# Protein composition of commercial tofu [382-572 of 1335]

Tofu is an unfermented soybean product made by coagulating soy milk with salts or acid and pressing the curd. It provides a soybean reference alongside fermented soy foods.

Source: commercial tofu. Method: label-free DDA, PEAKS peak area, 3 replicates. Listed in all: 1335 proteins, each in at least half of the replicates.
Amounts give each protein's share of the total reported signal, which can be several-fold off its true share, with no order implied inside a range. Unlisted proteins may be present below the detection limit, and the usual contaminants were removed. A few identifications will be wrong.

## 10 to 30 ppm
Gene	Description
ADF1	Actin depolymerizing factor 1
ALDH5F2	Succinate-semialdehyde dehydrogenase
CAT4	Catalase-4
CHI1	Chalcone--flavanone isomerase 1
Chia1	chitinase
CYSTATIN	Cysteine proteinase inhibitor
EF1Bgamma1	EF1Bgamma class glutathione S-transferase
GLYI-7	lactoylglutathione lyase
GLYMA_01G239500	Alpha/beta hydrolase fold-3 domain-containing protein
GLYMA_02G120900	UDP-arabinopyranose mutase
GLYMA_03G190400	Glutaredoxin-dependent peroxiredoxin
GLYMA_05G212900	AAA+ ATPase domain-containing protein
GLYMA_06G137800	NAC-A/B domain-containing protein
GLYMA_07G002300	V-type proton ATPase catalytic subunit A
GLYMA_08G118900	glutathione transferase
GLYMA_09G010000	Fumarylacetoacetase
GLYMA_09G070300	aldehyde dehydrogenase (NAD(+))
GLYMA_09G166000	eRF1 domain-containing protein
GLYMA_10G184900	Peptidase M20 dimerisation domain-containing protein
GLYMA_11G015100	11-beta-hydroxysteroid dehydrogenase-like 5
GLYMA_11G095100	glucan endo-1 3-beta-D-glucosidase
GLYMA_11G175200	Peptidyl-prolyl cis-trans isomerase
GLYMA_12G072300	40S ribosomal protein S23
GLYMA_12G166200	Stromal 70 kDa heat shock-related protein chloroplastic
GLYMA_13G258500	peptidylprolyl isomerase
GLYMA_14G101900	Transmembrane protein
GLYMA_15G073000	allantoinase
GLYMA_15G080800	pyruvate decarboxylase
GLYMA_15G105100	DUF3700 domain-containing protein
GLYMA_15G195900	Ribosomal protein L32
GLYMA_16G073600	Enoyl reductase (ER) domain-containing protein
GLYMA_16G169800	Uncharacterized protein
GLYMA_16G209800	Alpha-galactosidase
GLYMA_18G064400	Histone H4
GLYMA_18G298200	Enoyl reductase (ER) domain-containing protein
GLYMA_19G073000	Large ribosomal subunit protein eL20 domain-containing protein
GLYMA_19G106800	Glyceraldehyde-3-phosphate dehydrogenase
Gmppc2	phosphoenolpyruvate carboxylase
GSTF10	glutathione transferase
ifs1	Isoflavone synthase
IFS2	2-hydroxyisoflavanone synthase
LOC100306174	60S ribosomal protein L18a
LOC100499796	ATP synthase subunit O mitochondrial
LOC100500058	MD-2-related lipid-recognition domain-containing protein
LOC100500096	Glutaredoxin-dependent peroxiredoxin
LOC100500331	Uncharacterized protein
LOC100527385	60S acidic ribosomal protein P3
LOC100527532	Fructose-bisphosphate aldolase
LOC100527647	40S ribosomal protein S19
LOC100527770	Stress-response A/B barrel domain-containing protein
LOC100776168	AAA+ ATPase domain-containing protein
LOC100776258	Protein EXORDIUM-like 2
LOC100776332	pyruvate decarboxylase
LOC100776777	acetyl-CoA C-acetyltransferase
LOC100777078	26S proteasome non-ATPase regulatory subunit 2 homolog
LOC100777232	Translocon-associated protein subunit alpha
LOC100777663	GH18 domain-containing protein
LOC100778357	UDP-arabinopyranose mutase
LOC100779240	Proteasome subunit beta
LOC100779787	AAA+ ATPase domain-containing protein
LOC100780806	Uncharacterized protein
LOC100781350	serine--tRNA ligase
LOC100783078	isopentenyl-diphosphate Delta-isomerase
LOC100783172	N-acyl-aliphatic-L-amino acid amidohydrolase
LOC100783333	Uncharacterized protein
LOC100783753	Saccharopine dehydrogenase NADP binding domain-containing protein
LOC100785835	PCI domain-containing protein
LOC100786888	T-complex protein 1 subunit delta
LOC100787986	Peptidase M24 domain-containing protein
LOC100788486	AAA+ ATPase domain-containing protein
LOC100789860	Protein transport protein SEC23
LOC100790358	Glycosyltransferase
LOC100790371	Pyruvate kinase
LOC100790393	MPN domain-containing protein
LOC100791779	Cytochrome b5 heme-binding domain-containing protein
LOC100792337	Protein CutA chloroplastic
LOC100795745	ATP citrate synthase
LOC100796802	Sulfurtransferase
LOC100798079	Uncharacterized protein
LOC100798197	Large ribosomal subunit protein uL15/eL18 domain-containing protein
LOC100799149	dihydrolipoyllysine-residue succinyltransferase
LOC100799485	60S ribosomal protein L27
LOC100799613	Eukaryotic translation initiation factor 3 subunit D
LOC100800540	Outer envelope pore protein 16-2 chloroplastic
LOC100800967	10 kDa chaperonin
LOC100801405	LL-diaminopimelate aminotransferase
LOC100802974	ADP/ATP translocase
LOC100803035	L-lactate dehydrogenase
LOC100803230	Galactokinase
LOC100803796	Eukaryotic translation initiation factor 3 subunit A
LOC100804483	Vacuolar proton pump subunit B
LOC100805255	T-complex protein 1 subunit alpha
LOC100807267	Uncharacterized protein
LOC100807464	AAA+ ATPase domain-containing protein
LOC100807722	NADP-dependent oxidoreductase domain-containing protein
LOC100808526	Alpha-glucosidase
LOC100809668	Enoyl reductase (ER) domain-containing protein
LOC100809943	T-complex protein 1 subunit zeta
LOC100810291	Proteasome subunit beta
LOC100810656	Thioredoxin domain-containing protein
LOC100811024	Reticulon-like protein
LOC100811552	Mitochondrial-processing peptidase subunit beta mitochondrial
LOC100811577	aspartate--tRNA ligase
LOC100812783	AAA+ ATPase domain-containing protein
LOC100812918	2-isopropylmalate synthase
LOC100813881	Ubiquitin receptor RAD23
LOC100814379	PCI domain-containing protein
LOC100814766	FAS1 domain-containing protein
LOC100815417	Serine hydroxymethyltransferase
LOC100816200	TATA-binding protein interacting (TIP20) domain-containing protein
LOC100816763	proline--tRNA ligase
LOC100817521	Enoyl reductase (ER) domain-containing protein
LOC100817971	Large ribosomal subunit protein uL15/eL18 domain-containing protein
LOC100818012	Ubiquitin receptor RAD23
LOC100818725	Eukaryotic translation initiation factor 3 subunit G
LOC100819067	40S ribosomal protein S17
LOC100819526	PCI domain-containing protein
LOC100820516	EF-hand domain-containing protein
O04104	Uricase-2 isozyme 2
OAS-TL1	Cysteine synthase
PM37	Seed maturation protein PM37
PPC16	Phosphoenolpyruvate carboxylase, housekeeping isozyme
Q07502	Defensin-like protein
SAD2	Acyl-[acyl-carrier-protein] desaturase
SGF14G	14-3-3 domain-containing protein
SOD1	Superoxide dismutase [Cu-Zn]

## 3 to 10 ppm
Gene name	Description
ALAAT1	alanine transaminase
GASA26	Snakin-2
GLYMA_02G191200	40S ribosomal protein S6
GLYMA_02G302500	Histidine kinase/HSP90-like ATPase domain-containing protein
GLYMA_03G129300	Methyltransferase type 11 domain-containing protein
GLYMA_04G120200	Uncharacterized protein
GLYMA_04G136400	Uncharacterized protein
GLYMA_05G008100	NADH-cytochrome b5 reductase
GLYMA_06G080100	Uncharacterized protein
GLYMA_08G277700	Transaldolase
GLYMA_09G072600	40S ribosomal protein S3a
GLYMA_10G156700	Branched-chain-amino-acid aminotransferase-like protein 1
GLYMA_11G154200	Uridine 5'-monophosphate synthase
GLYMA_17G256100	Aconitase/3-isopropylmalate dehydratase large subunit alpha/beta/alpha domain-containing protein
GLYMA_18G299700	Uncharacterized protein
GLYMA_19G259800	Uncharacterized protein
LOC100499867	Cytochrome b-c1 complex subunit 7
LOC100500684	40S ribosomal protein S7
LOC100776197	Amidase domain-containing protein
LOC100778397	Strictosidine synthase conserved region domain-containing protein
LOC100778677	Uncharacterized protein
LOC100781806	UDP-glucose 4-epimerase
LOC100785914	STI1 domain-containing protein
LOC100786617	Clathrin heavy chain
LOC100787098	Aconitase/3-isopropylmalate dehydratase large subunit alpha/beta/alpha domain-containing protein
LOC100787656	ATP synthase 24 kDa subunit mitochondrial
LOC100789420	Cupin type-1 domain-containing protein
LOC100789494	Adenosine kinase
LOC100789879	Acetohydroxy-acid reductoisomerase
LOC100789942	ADP/ATP translocase
LOC100790249	Dienelactone hydrolase domain-containing protein
LOC100790605	asparagine--tRNA ligase
LOC100790882	indole-3-glycerol-phosphate synthase
LOC100792921	Proteasome subunit alpha type
LOC100793480	PCI domain-containing protein
LOC100794687	UBA domain-containing protein
LOC100795756	RNA helicase
LOC100796355	protein disulfide-isomerase
LOC100796371	Tubulin alpha chain
LOC100799358	Triosephosphate isomerase chloroplastic
LOC100800376	CBS domain-containing protein
LOC100802984	Remorin C-terminal domain-containing protein
LOC100803464	LanC-like protein GCL2
LOC100803740	6-phosphogluconate dehydrogenase decarboxylating
LOC100805536	SMP-30/Gluconolactonase/LRE-like region domain-containing protein
LOC100806500	NADP-dependent oxidoreductase domain-containing protein
LOC100806808	Uncharacterized protein
LOC100809120	3-deoxy-8-phosphooctulonate synthase
LOC100809656	glutamate--tRNA ligase
LOC100809809	3-oxoacyl-[acyl-carrier-protein] reductase
LOC100814039	Heat shock 70 kDa protein mitochondrial
LOC100816277	2-oxoglutarate dehydrogenase mitochondrial
LOC100817394	Eukaryotic translation initiation factor 3 subunit B
LOC100817666	Uncharacterized protein
LOC100817735	UspA domain-containing protein
LOC100818383	Fructose-bisphosphate aldolase
LOC100818509	UDP-glucose 4-epimerase
LOC100819391	KOW domain-containing protein
LOC100819511	Protein CutA chloroplastic
LOC100819819	AAA+ ATPase domain-containing protein
LOC547494	Reticulon-like protein
Q94IC4	Ferritin-2, chloroplastic
scs1	Putative pre-pro-subtilisin
SLE3	Protein SLE3
SOYAP1	Aspartic proteinase